Mus musculus Hoxa10, Homeobox protein Hox-A10 [P31310]

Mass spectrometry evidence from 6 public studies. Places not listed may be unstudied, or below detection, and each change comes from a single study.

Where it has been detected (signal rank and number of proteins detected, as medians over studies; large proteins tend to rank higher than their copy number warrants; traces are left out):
- spinal cord stem cell cultures; no. 3600 of 7700 (1 study)
- kidney; no. 3800 of 6800 (1 study)
- embryonic fibroblasts; no. 5500 of 9000 (1 study)

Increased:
- Slc6a6 (TauT) knockout vs wild type [Lin-negative leukemia stem cells sorted from spleens of leukemic mice]: 2.3x (n=5)

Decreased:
- Compound 27 Elovl1 inhibitor (5 days) vs vehicle [cytoplasmic fraction of bone marrow cells from INR leukemic mice co-cultured with bone marrow endothelial cells]: 1.5x (n=3)
- AML1-ETO-driven vs MLL-AF9-driven leukemia [leukemia stem cell-enriched GFP+Kit+ bone marrow cells from mice transplanted with LSK cells transduced with an oncogene]: quantified only in MLL-AF9 (n=4)